## Proteome of Geobacter sulfurreducens cells grown in medium with 10 µM ferrous sulfate (rows 1–425 of 2550)

Geobacter sulfurreducens is an anaerobic soil bacterium that oxidizes acetate and passes the electrons to external metals or electrodes through a chain of multiheme c-type cytochromes. Here whole cells were grown on acetate in a defined medium with 10 µM FeSO4, lysed in urea with glass beads, and their proteins quantified by label-free data-independent acquisition.

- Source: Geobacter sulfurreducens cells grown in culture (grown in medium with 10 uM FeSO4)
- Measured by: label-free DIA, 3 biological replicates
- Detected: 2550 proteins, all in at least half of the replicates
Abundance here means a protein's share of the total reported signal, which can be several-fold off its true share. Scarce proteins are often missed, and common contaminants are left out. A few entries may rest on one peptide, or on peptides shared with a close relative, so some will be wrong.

mdh (Malate dehydrogenase): 2.6%; gltA (Citrate synthase (unknown stereospecificity)): 1.9%; ato-1 (Succinyl:acetate coenzyme A transferase): 1.8%; hup (Histone-like protein): 1.7%; tuf1 (Elongation factor Tu): 1.6%; GSU3305 (Uncharacterized protein): 1.5%; icd (Isocitrate dehydrogenase): 1.4%; atpA (ATP synthase subunit alpha): 1.3%; por (Pyruvate:ferredoxin/flavodoxin oxidoreductase): 1.3%; groEL (Chaperonin GroEL): 1.2%; GSU0360 (Peptidoglycan-binding outer membrane protein, OMP_b-brl and OmpA domain-containing): 1.1%; korC (2-oxoglutarate:ferredoxin oxidoreductase, gamma subunit): 0.98%; korA (2-oxoglutarate:ferredoxin oxidoreductase, alpha subunit): 0.93%; hybL (Periplasmically oriented, membrane-bound): 0.8%; atpD (ATP synthase subunit beta): 0.79%; ato-2 (Succinyl:acetate coenzyme A transferase): 0.72%; groES (Co-chaperonin GroES): 0.69%; frdB (Succinate dehydrogenase/fumarate reductase, iron-sulfur protein): 0.66%; korB (2-oxoglutarate:ferredoxin oxidoreductase, thiamin diphosphate-binding subunit): 0.65%; acpP (Acyl carrier protein): 0.64%; rplL (Large ribosomal subunit protein bL12): 0.61%.
frdA (Succinate dehydrogenase/fumarate reductase, flavoprotein subunit): 0.6%; acnB (Aconitate hydratase B): 0.56%; cysK (Cysteine synthase): 0.56%; GSU1242 (Aminotransferase): 0.54%; trxA (Thioredoxin): 0.54%; raiA (Ribosome hibernation promoting factor): 0.48%; GSU2496 (Periplasmic chaperone PpiD): 0.46%; GSU0872 (Lipoprotein, putative): 0.44%; rplD (Large ribosomal subunit protein uL4): 0.43%; pta (Phosphate acetyltransferase): 0.41%; korD (2-oxoglutarate:ferredoxin oxidoreductase, ferredoxin subunit): 0.4%; metY-1 (O-acetyl-L-homoserine sulfhydrylase): 0.39%; ilvC (Ketol-acid reductoisomerase (NADP(+))): 0.38%; rplJ (Large ribosomal subunit protein uL10): 0.38%; hybS (Periplasmically oriented, membrane-bound): 0.37%; GSU2461 (YtxH domain-containing protein): 0.37%; pilA-C (Geopilin domain 2 protein): 0.37%; gapA (Glyceraldehyde-3-phosphate dehydrogenase): 0.36%; rpsA (30S ribosomal protein S1): 0.36%; rpoA (DNA-directed RNA polymerase subunit alpha): 0.35%; usp-2 (Universal stress protein): 0.35%.
GSU0800 (Amino acid ABC transporter, periplasmic amino acid-binding protein): 0.34%; dnaK (Chaperone protein DnaK): 0.33%; GSU1905 (Cold shock DNA/RNA-binding protein): 0.33%; rpsT (Small ribosomal subunit protein bS20): 0.33%; rplY (Large ribosomal subunit protein bL25): 0.33%; pckG (Phosphoenolpyruvate carboxykinase [GTP]): 0.31%; ppdK (Pyruvate, phosphate dikinase): 0.31%; aroG-2 (3-deoxy-D-arabino-heptulosonate 7-phosphate synthase): 0.31%; rpsJ (Small ribosomal subunit protein uS10): 0.31%; glnA (Glutamine synthetase): 0.3%; rpsE (Small ribosomal subunit protein uS5): 0.3%; metK (S-adenosylmethionine synthase): 0.29%; eno (Enolase): 0.29%; GSU1451 (Glyoxalate/3-oxopropanoate/4-oxobutanoate reductase-related protein): 0.29%; rplA (Large ribosomal subunit protein uL1): 0.28%; leuA (2-isopropylmalate synthase): 0.28%; leuD (Isopropylmalate/citramalate isomerase, small subunit): 0.28%; GSU2672 (Lipoprotein, putative): 0.27%; rpsH (Small ribosomal subunit protein uS8): 0.26%; rpsD (Small ribosomal subunit protein uS4): 0.26%; GSU3402 (Uncharacterized protein): 0.26%.
nuoD (NADH-quinone oxidoreductase subunit D): 0.25%; pnp (Polyribonucleotide nucleotidyltransferase): 0.25%; prx-3 (Thiol peroxidase): 0.25%; GSU1193 (Ketose-1,6-bisphosphate aldolase, class II, putative): 0.25%; rpoC (DNA-directed RNA polymerase subunit beta'): 0.25%; fumB (Fumarate hydratase class I): 0.24%; tsf (Elongation factor Ts): 0.24%; rplI (Large ribosomal subunit protein bL9): 0.24%; rpsG (Small ribosomal subunit protein uS7): 0.24%; rpsF (Small ribosomal subunit protein bS6): 0.24%; rpsM (Small ribosomal subunit protein uS13): 0.23%; tal (Probable transaldolase): 0.23%; livK-1 (Branched-chain amino acid ABC transporter, periplasmic amino acid-binding protein, putative): 0.23%; GSU1799 (Aspartokinase): 0.23%; fusA2 (Elongation factor G 2): 0.23%; rpsB (Small ribosomal subunit protein uS2): 0.23%; GSU1863 (Transcriptional regulator, Ros/MucR family): 0.23%; macA (Cytochrome c peroxidase): 0.23%; ilvE (Branched-chain-amino-acid transaminase): 0.22%; degP (Periplasmic serine endoprotease DegP-like): 0.22%; GSU1200 (RNA-binding S1 domain protein): 0.22%.
pgk (Phosphoglycerate kinase): 0.22%; fusA-1 (Elongation factor G): 0.22%; rplE (Large ribosomal subunit protein uL5): 0.21%; glyA (Serine hydroxymethyltransferase): 0.21%; ndk (Nucleoside diphosphate kinase): 0.21%; rplK (Large ribosomal subunit protein uL11): 0.21%; GSU0210 (ABC transporter, periplasmic substrate-binding protein): 0.2%; GSU0644 (UPF0109 protein GSU0644): 0.2%; GSU0383 (Peptidyl-prolyl cis-trans isomerase): 0.2%; rplS (Large ribosomal subunit protein bL19): 0.2%; purA (Adenylosuccinate synthetase): 0.2%; GSU3289 (Ferritin-like domain protein): 0.2%; GSU2429 (Peptidylprolyl cis-trans isomerase, PpiC-type): 0.2%; GSU2940 (Rhodanese homology domain pair protein): 0.19%; argG (Argininosuccinate synthase): 0.19%; rplN (Large ribosomal subunit protein uL14): 0.19%; GSU0714 (Uncharacterized protein): 0.19%; pilA-N (Geopilin domain 1 protein): 0.19%; ihfA-1 (Integration host factor subunit alpha): 0.19%; iscR-1 (Helix-turn-helix iron-sulfur cluster-binding transcriptional regulator IscR): 0.19%; rpoB (DNA-directed RNA polymerase subunit beta): 0.18%.
GSU1736 (ACT domain protein): 0.18%; nuoF-1 (NADH dehydrogenase I, F subunit): 0.18%; purC (Phosphoribosylaminoimidazole-succinocarboxamide synthase): 0.18%; omcC (C-type polyheme cytochrome OmcC): 0.18%; GSU3435 (Ankyrin repeat protein): 0.18%; cimA ((R)-citramalate synthase): 0.18%; fabF-2 (3-oxoacyl-[acyl-carrier-protein] synthase 2): 0.18%; GSU2811 (Cytochrome c): 0.18%; GSU2427 (Uncharacterized protein): 0.18%; hemL (Glutamate-1-semialdehyde 2,1-aminomutase): 0.18%; GSU3547 (Uncharacterized protein): 0.18%; rplV (Large ribosomal subunit protein uL22): 0.18%; hemE (Uroporphyrinogen decarboxylase): 0.18%; ppnP (Pyrimidine/purine nucleoside phosphorylase): 0.18%; GSU0804 (NAD(P)H dehydrogenase (quinone)): 0.17%; guaB (Inosine-5'-monophosphate dehydrogenase): 0.17%; nifS-1 (Cysteine desulfurase): 0.17%; roo (Rubredoxin:oxygen/nitric oxide oxidoreductase): 0.17%; nuoC (NADH-quinone oxidoreductase subunit C): 0.17%; ccpA (Cytochrome c peroxidase): 0.17%; maeB (Malate oxidoreductase, NADP-dependent, phosphate acetyltransferase-like domain-containing): 0.17%.
hemC (Porphobilinogen deaminase): 0.17%; tig (Trigger factor): 0.17%; GSU2013 (Phosphoglucomutase/phosphomannomutase family protein): 0.17%; GSU0217 (Nitroreductase-like family 3 protein): 0.17%; GSU1956 (Acetyltransferase, GNAT family): 0.17%; GSU3299 (Biotin-dependent acyl-CoA carboxylase, carboxyltransferase subunit): 0.16%; infA (Translation initiation factor IF-1): 0.16%; GSU2637 (NADPH:quinone oxidoreductase family protein PIG3): 0.16%; GSU1167 (Gas vesicle protein): 0.16%; nuoA1 (NADH-quinone oxidoreductase subunit A 1): 0.16%; lysS (Lysine--tRNA ligase): 0.16%; rpsQ (Small ribosomal subunit protein uS17): 0.16%; sfrB (NADPH-Fe(3+) oxidoreductase subunit beta): 0.15%; asd (Aspartate-semialdehyde dehydrogenase): 0.15%; rpsC (Small ribosomal subunit protein uS3): 0.15%; efp2 (Elongation factor P 2): 0.15%; tmk (Thymidylate kinase): 0.15%; GSU0977 (Secreted protein): 0.15%; elbB (Isoprenoid biosynthesis amidotransferase-like protein ElbB): 0.15%; ctpA-2 (Periplasmic carboxy-terminal processing protease lipoprotein): 0.15%; rplF (Large ribosomal subunit protein uL6): 0.15%.
rpmD (Large ribosomal subunit protein uL30): 0.15%; accB (Biotin carboxyl carrier protein of acetyl-CoA carboxylase): 0.15%; GSU2633 (Lipoprotein, putative): 0.14%; GSU0451 (Winged-helix transcriptional response regulator): 0.14%; ompJ (Outer membrane channel OmpJ): 0.14%; rpsI (30S ribosomal protein S9): 0.14%; ftsA (Cell division protein FtsA): 0.14%; GSU3302 ((R)-methylmalonyl-CoA mutase, isobutyryl-CoA mutase-like catalytic subunit): 0.14%; sfrA (NADPH-Fe(3+) oxidoreductase subunit alpha): 0.14%; livK-2 (Branched-chain amino acid ABC transporter, periplasmic amino acid-binding protein, putative): 0.14%; GSU1642 (Ferritin-like domain protein): 0.14%; nuoG-1 (NADH dehydrogenase I, G subunit): 0.14%; GSU2915 (Sigma-54-dependent transcriptional response regulator): 0.14%; prx-2 (Alkyl hydroperoxide reductase C): 0.13%; GSU2675 (C1 family peptidase domain protein): 0.13%; leuC (3-isopropylmalate dehydratase large subunit): 0.13%; pyrC (Dihydroorotase): 0.13%; GSU2267 (OmpH-like outer membrane protein, putative): 0.13%; GSU3254 (Mannose-1-phosphate guanylyltransferase and mannose-6-phosphate isomerase-related protein): 0.13%; frr (Ribosome-recycling factor): 0.13%; GSU2814 (Rubrerythrin): 0.13%.
ackA (Acetate kinase): 0.13%; pyc (Pyruvate carboxylase): 0.13%; aplB (Sodium/solute symporter family protein): 0.13%; GSU0716 (Peptidase, C14 family): 0.13%; rplO (Large ribosomal subunit protein uL15): 0.13%; katG (Catalase-peroxidase): 0.13%; GSU0317 (DNA-binding protein): 0.12%; GSU1898 (Membrane protein, putative): 0.12%; rplQ (Large ribosomal subunit protein bL17): 0.12%; leuB (3-isopropylmalate dehydrogenase): 0.12%; rpsL (30S ribosomal protein S12): 0.12%; glyQ (Glycine--tRNA ligase alpha subunit): 0.12%; gnnB (UDP-2-acetamido-2-deoxy-alpha-D-ribo-hexopyranos-3-ulose 3-aminotransferase): 0.12%; GSU3300 (Biotin-dependent acyl-CoA carboxylase, biotin carboxylase subunit): 0.12%; GSU3401 (Branched-chain amino acid ABC transporter, periplasmic amino acid-binding lipoprotein, putative): 0.12%; GSU0850 (Thiol:disulfide interchange protein): 0.12%; GSU0613 (ResB-like family cytochrome c biogenesis protein): 0.12%; frdC (Succinate dehydrogenase/fumarate reductase, cytochrome b558 subunit): 0.12%; GSU0384 (Ferritin-like domain protein): 0.12%; cysD (ATP-sulfurylase small subunit): 0.12%; GSU0715 (N-acetylmuramoyl-L-alanine amidase): 0.11%.
dapA (4-hydroxy-tetrahydrodipicolinate synthase): 0.11%; ihfB-2 (Integration host factor, beta subunit): 0.11%; iorA-1 (Indolepyruvate oxidoreductase subunit IorA): 0.11%; rpsK (Small ribosomal subunit protein uS11): 0.11%; pyrF (Orotidine 5'-phosphate decarboxylase): 0.11%; GSU2539 (Carboxynorspermidine/carboxyspermidine dehydrogenase): 0.11%; htpG (Chaperone protein HtpG): 0.11%; mreB-1 (Cell shape-determining protein MreB): 0.11%; GSU1858 (IPT/TIG domain protein): 0.11%; GSU2551 (LysM domain protein): 0.11%; rplT (Large ribosomal subunit protein bL20): 0.11%; rpsZ (Small ribosomal subunit protein uS14): 0.11%; cysN (ATP-sulfurylase large subunit): 0.11%; GSU2938 (DUF5666 domain-containing protein): 0.11%; cheA44H (Histidine kinase): 0.11%; ilvN (Acetolactate synthase): 0.11%; fabD-2 (Malonyl CoA-acyl carrier protein transacylase): 0.1%; proS (Proline--tRNA ligase): 0.1%; nusA (Transcription termination/antitermination protein NusA): 0.1%; omcX (Lipoprotein cytochrome c): 0.1%; rpsP (Small ribosomal subunit protein bS16): 0.1%.
rplC (Large ribosomal subunit protein uL3): 0.1%; atpG (ATP synthase gamma chain): 0.1%; rplU (Large ribosomal subunit protein bL21): 0.1%; plsX (Phosphate acyltransferase): 0.1%; GSU0077 (Uncharacterized protein): 0.099%; adk (Adenylate kinase): 0.099%; rplB (Large ribosomal subunit protein uL2): 0.099%; infB (Translation initiation factor IF-2): 0.098%; hemB (Delta-aminolevulinic acid dehydratase): 0.098%; atpH (ATP synthase subunit delta): 0.098%; rplM (Large ribosomal subunit protein uL13): 0.098%; GSU3306 (VCBS repeat-containing protein): 0.096%; GSU1614 (Rossmann fold nucleotide-binding protein): 0.096%; fbp (Fructose-1,6-bisphosphatase class 1): 0.095%; rpsO (Small ribosomal subunit protein uS15): 0.095%; aspS (Aspartate--tRNA(Asp/Asn) ligase): 0.095%; GSU1866 (PhoH-related ATPase): 0.095%; GSU0016 (Peptidylprolyl cis-trans isomerase lipoprotein, PpiC-type): 0.094%; tklB (Transketolase, B protein): 0.094%; GSU0480 (Thioredoxin/NifU-like domain protein): 0.093%; rpmC (Large ribosomal subunit protein uL29): 0.092%.
hspA-1 (ATP-independent chaperone, alpha-crystallin/Hsp20 family): 0.092%; rplW (Large ribosomal subunit protein uL23): 0.091%; GSU2511 (Sensor diguanylate cyclase/phosphodiesterase, CHASE4 and PAS domain-containing): 0.09%; GSU0555 (Transposase): 0.09%; ilvD (Dihydroxy-acid dehydratase): 0.089%; accA (Acetyl-coenzyme A carboxylase carboxyl transferase subunit alpha): 0.089%; folD2 (Bifunctional protein FolD 2): 0.088%; neuB (N-acetylneuraminate synthase): 0.088%; pal (Peptidoglycan-associated protein): 0.086%; GSU1578 ((R)-methylmalonyl-CoA mutase, adenosylcobamide-binding subunit): 0.086%; GSU1337 (Lipoprotein, putative): 0.086%; GSU2970 (Stress-responsive alpha/beta-barrel domain protein, Dabb family): 0.085%; rpsR (Small ribosomal subunit protein bS18): 0.085%; GSU2014 (Uncharacterized protein): 0.085%; nuoI1 (NADH-quinone oxidoreductase subunit I 1): 0.084%; GSU2433 (Endopeptidase La): 0.083%; nifU (Nitrogen fixation protein NifU): 0.083%; nuoB (NADH-quinone oxidoreductase subunit B): 0.083%; serA (D-3-phosphoglycerate dehydrogenase): 0.082%; nadE (NH(3)-dependent NAD(+) synthetase): 0.081%; hcp (Hydroxylamine reductase): 0.081%.
GSU0623 (Undecaprenyl-phosphate glycosyltransferase, DPM1-like family): 0.081%; glyS (Glycine--tRNA ligase beta subunit): 0.081%; prx-1 (Alkyl hydroperoxide reductase C): 0.08%; GSU0228 (Peptidyl-prolyl cis-trans isomerase): 0.08%; ilvB (Acetolactate synthase): 0.08%; ahcY (Adenosylhomocysteinase): 0.08%; GSU3126 (Oxidoreductase, aldo/keto reductase family): 0.08%; purH (Bifunctional purine biosynthesis protein PurH): 0.079%; rpsS (Small ribosomal subunit protein uS19): 0.079%; rpmH (50S ribosomal protein L34): 0.078%; rho (Transcription termination factor Rho): 0.078%; GSU3191 (TPR domain protein): 0.078%; rplR (Large ribosomal subunit protein uL18): 0.077%; cbiET (Cobalt-precorrin-6B C5,C15-methyltransferase and C12-decarboxylase): 0.077%; secA (Protein translocase subunit SecA): 0.077%; dxs1 (1-deoxy-D-xylulose-5-phosphate synthase 1): 0.076%; GSU3334 (Lipoprotein cytochrome c, 1 heme-binding site): 0.076%; GSU2430 (Protein QmcA): 0.076%; metG (Methionine--tRNA ligase): 0.076%; acpP-1 (Acyl carrier protein): 0.075%; hfq (RNA-binding protein Hfq): 0.075%.
metY-2 (O-acetyl-L-homoserine sulfhydrylase): 0.075%; GSU1116 (GAF domain protein, putative): 0.075%; recA (Protein RecA): 0.075%; prsA (Ribose-phosphate pyrophosphokinase): 0.075%; rnk-1 (RNA polymerase-binding protein Rnk): 0.074%; mceE (Methylmalonyl-CoA epimerase): 0.074%; guaA (GMP synthase [glutamine-hydrolyzing]): 0.074%; fabG-2 (3-oxoacyl-[acyl-carrier-protein] reductase): 0.073%; dnaN (Beta sliding clamp): 0.073%; pyrR (Bifunctional protein PyrR): 0.073%; gatA (Glutamyl-tRNA(Gln) amidotransferase subunit A): 0.072%; glnB (Nitrogen regulatory protein P-II): 0.072%; GSU0095 (Nucleoid-associated protein GSU0095): 0.072%; GSU2377 (Uncharacterized protein): 0.072%; lysA (Diaminopimelate decarboxylase): 0.072%; GSU0581 (Cold shock DNA/RNA-binding protein): 0.071%; nuoE-1 (NADH dehydrogenase I, E subunit): 0.071%; GSU2788 (OsmC family protein): 0.071%; GSU2615 (TPR domain protein): 0.071%; GSU0594 (Cytochrome c): 0.071%; GSU0927 (Zinc-dependent peptidase, M16 family): 0.071%.
purD (Phosphoribosylamine--glycine ligase): 0.071%; nusG (Transcription termination/antitermination protein NusG): 0.07%; hybP (Periplasmically oriented, membrane-bound): 0.07%; GSU2518 (Rhodanese homology domain superfamily protein): 0.07%; hybA (Periplasmically oriented, membrane-bound): 0.069%; GSU2527 (Nitrite/sulfite reductase domain protein): 0.069%; GSU0928 (Zinc-dependent peptidase, M16 family): 0.068%; pheT (Phenylalanine--tRNA ligase beta subunit): 0.068%; hisG1 (ATP phosphoribosyltransferase 1): 0.067%; GSU2193 (Ferritin-like domain protein): 0.067%; iorB-1 (Indolepyruvate:ferredoxin oxidoreductase, beta subunit): 0.067%; hom (Homoserine dehydrogenase): 0.067%; GSU2612 (Rubrerythrin): 0.067%; ddl (D-alanine--D-alanine ligase): 0.067%; hemY (Coproporphyrinogen III oxidase): 0.067%; accC (Biotin carboxylase): 0.067%; prx-4 (Thioredoxin peroxidase): 0.066%; accD (Acetyl-coenzyme A carboxylase carboxyl transferase subunit beta): 0.066%; pepA (Probable cytosol aminopeptidase): 0.066%; GSU1013 (Peptidoglycan-binding lipoprotein, OmpA family): 0.066%; GSU2516 (Rhodanese homology domain pair protein): 0.066%.
GSU1765 (Trans-isoprenyl diphosphate synthase): 0.065%; argF (Ornithine carbamoyltransferase): 0.065%; GSU1278 (DUF1858 domain-containing protein): 0.065%; glcD-1 (D-lactate/glycolate dehydrogenase, FAD-binding protein, putative): 0.065%; gltX (Glutamate--tRNA ligase): 0.064%; GSU2445 (Aconitate hydratase, putative): 0.064%; cheC44H (Protein phosphoaspartate phosphatase CheC associated with MCPs of class 44H): 0.064%; rplX (Large ribosomal subunit protein uL24): 0.064%; thrS (Threonine--tRNA ligase): 0.064%; nuoH1 (NADH-quinone oxidoreductase subunit H 1): 0.064%; GSU0357 (Nitrite reductase (cytochrome): 0.063%; GSU2649 (Amino acid ABC transporter, periplasmic amino acid-binding protein): 0.063%; usp-4 (Universal stress protein Usp): 0.063%; GSU0598 (Sigma-54-dependent transcriptional response regulator): 0.062%; GSU1975 (NAD-dependent nucleoside diphosphate-sugar epimerase/dehydratase): 0.062%; atpF (ATP synthase subunit b): 0.062%; argD (Acetylornithine aminotransferase): 0.062%; GSU0894 (Peptidyl-prolyl cis-trans isomerase): 0.062%; pilT-4 (Twitching motility pilus retraction protein): 0.061%; GSU1397 (ABC transporter, periplasmic substrate-binding protein, 1 heme-binding site): 0.061%; pstS (Phosphate-binding protein): 0.061%.
purB (Adenylosuccinate lyase): 0.06%; GSU1103 (Acyl-CoA synthetase, AMP-forming): 0.06%; GSU2747 (MerR family transcriptional regulator): 0.06%; yajC (Sec translocon accessory complex subunit YajC): 0.06%; pyrB (Aspartate carbamoyltransferase catalytic subunit): 0.06%; cbiX (Sirohydrochlorin cobaltochelatase): 0.06%; yedF (Selenium metabolism protein YedF, putative): 0.06%; GSU1155 (Glutaredoxin family protein): 0.059%; GSU1061 (Amino acid aminotransferase, putative): 0.059%; kdsA (2-dehydro-3-deoxyphosphooctonate aldolase): 0.058%; cas3-1 (CRISPR-associated helicase Cas3): 0.058%; murC (UDP-N-acetylmuramate--L-alanine ligase): 0.058%; ribA (Riboflavin biosynthesis protein RibBA): 0.058%; GSU2625 (Helix-turn-helix transcriptional regulator, ArsR family): 0.058%; omcE (Cytochrome c): 0.058%; GSU0823 (Peptidylprolyl cis-trans isomerase, PpiC-type): 0.058%; GSU3318 (DUF4139 domain-containing protein): 0.057%; leuS (Leucine--tRNA ligase): 0.057%; GSU2742 (Surface-adhesin protein E-like domain-containing protein): 0.057%; GSU2498 (Lipoprotein, putative): 0.057%; tklA (Transketolase, A protein): 0.057%.
ppcD (Cytochrome c): 0.057%; GSU0005 (HEAT repeat domain-containing protein): 0.057%; namA (NADPH-dependent enal/enone/nitroreductase, Oye family): 0.056%; cobT (Nicotinate-nucleotide--dimethylbenzimidazole phosphoribosyltransferase): 0.056%; def-1 (Peptide deformylase): 0.056%; murE (UDP-N-acetylmuramoyl-L-alanyl-D-glutamate--2,6-diaminopimelate ligase): 0.056%; atpC (ATP synthase epsilon chain): 0.055%; hypB (Hydrogenase accessory protein HypB): 0.055%; GSU0915 (Uncharacterized protein): 0.055%; dcuB (Anaerobic C4-dicarboxylate transporter): 0.054%; prkA (Protein serine/threonine kinase PrkA): 0.054%; GSU0990 (Helix-hairpin-helix DNA-binding motif class 1 domain-containing protein): 0.053%; ispB (Octaprenyl diphosphate synthase): 0.053%; murG (UDP-N-acetylglucosamine--N-acetylmuramyl-(pentapeptide) pyrophosphoryl-undecaprenol N-acetylglucosamine transferase): 0.053%; GSU2005 (Branched-chain amino acid ABC transporter, periplasmic amino acid-binding protein, putative): 0.053%; pilQ (Type IV pilus secretin lipoprotein PilQ): 0.053%; rpmI (Large ribosomal subunit protein bL35): 0.053%; sucC (Succinate--CoA ligase [ADP-forming] subunit beta): 0.052%; nrdJ (Vitamin B12-dependent ribonucleotide reductase): 0.052%; omcZ (Cytochrome c): 0.052%; fabH-2 (3-oxoacyl-[acyl-carrier-protein] synthase 3): 0.052%.
GSU3242 (Histone): 0.052%; gdhA (Glutamate dehydrogenase): 0.051%; GSU1166 (TPR domain protein): 0.051%; rpoD (RNA polymerase sigma factor RpoD): 0.051%; infC (Translation initiation factor IF-3): 0.051%; mazG (Nucleoside triphosphate pyrophosphohydrolase MazG): 0.051%; gnnA (UDP-N-acetylglucosamine 3-dehydrogenase, NAD-dependent): 0.051%; GSU3457 (Amino acid-binding ACT domain regulatory protein): 0.05%; nuoJ-1 (NADH-quinone oxidoreductase subunit J): 0.05%; GSU1983 (Protein tyrosine kinase, putative): 0.05%; paaK-1 (Phenylacetate-coenzyme A ligase): 0.05%; fabH-1 (3-oxoacyl-[acyl-carrier-protein] synthase 3): 0.05%; lon-3 (Lon protease): 0.05%; GSU0813 (Organic solvent tolerance ABC transporter, periplasmic substrate-binding protein): 0.05%; GSU2328 (Chromosome partitioning protein ParA): 0.049%; rmlB (dTDP-glucose 4,6-dehydratase): 0.049%; GSU0975 (Phage tail sheath protein, putative): 0.049%; clpX (ATP-dependent Clp protease ATP-binding subunit ClpX): 0.049%; GSU3253 (Response regulator, putative): 0.049%; purF (Amidophosphoribosyltransferase): 0.049%; rpsU2 (Small ribosomal subunit protein bS21B): 0.049%.
aroF (Phospho-2-dehydro-3-deoxyheptonate aldolase): 0.049%; trpB (Tryptophan synthase beta chain): 0.048%; secD (Protein translocase subunit SecD): 0.048%; sucD (Succinate--CoA ligase): 0.048%; GSU0517 (Nucleotidyltransferase DUF294, putative): 0.048%; GSU3189 (Uncharacterized protein): 0.048%; GSU0195 (Flavin and coenzyme A sequestration protein dodecin): 0.048%; rplP (Large ribosomal subunit protein uL16): 0.048%; thiG (Thiazole synthase): 0.047%; GSU3603 (Uncharacterized protein): 0.047%; GSU0117 (Amino acid aminotransferase, putative): 0.047%; glmS (Glutamine--fructose-6-phosphate aminotransferase [isomerizing]): 0.047%; GSU2645 (Cytochrome c): 0.047%; cysE-1 (Serine acetyltransferase): 0.047%; argB (Acetylglutamate kinase): 0.047%; paaK-2 (Phenylacetate-coenzyme A ligase): 0.047%; usp-1 (Universal stress protein Usp): 0.046%; GSU2513 (Lipoprotein cytochrome c, 1 heme-binding site): 0.046%; GSU1105 (Prolidase family protein): 0.046%; GSU3278 (Pentapeptide repeat protein): 0.046%; ettA (Energy-dependent translational throttle protein EttA): 0.046%.
GSU3406 (Polar amino acid/opine ABC transporter, periplasmic amino acid-binding protein): 0.046%; pyrG (CTP synthase): 0.046%; aguB (N-carbamylputrescine amidohydrolase): 0.046%; GSU1092 (GH3 family protein): 0.046%; clpP (ATP-dependent Clp protease proteolytic subunit): 0.045%.

Among the most abundant proteins are central carbon metabolism enzymes: malate dehydrogenase, citrate synthase, succinyl:acetate CoA transferase, isocitrate dehydrogenase and the 2-oxoglutarate:ferredoxin oxidoreductase subunits. This fits an organism that activates acetate and runs a complete citric acid cycle. The fumarate reductase subunits frdA and frdB and the periplasmic hydrogenase subunits hybL and hybS also rank high.